Zif (LD25151p) in Drosophila melanogaster

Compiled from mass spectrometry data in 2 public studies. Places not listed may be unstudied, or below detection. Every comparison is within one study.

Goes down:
• P. entomophila infection (6 h) vs uninfected [dissected guts of adult male Drosophila melanogaster]: quantified only in male uninfected (n=5)
• P. entomophila infection (16 h) vs uninfected [dissected guts of adult male Drosophila melanogaster]: quantified only in male uninfected (n=5)
• P. entomophila infection (16 h) vs uninfected [dissected guts of adult female Drosophila melanogaster]: quantified only in female uninfected (n=5)

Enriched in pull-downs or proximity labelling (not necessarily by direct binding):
• hangover-GFP anti-GFP IP vs untagged control anti-GFP IP [nuclear extracts of Drosophila S2 cells]: 3.1× (n=3)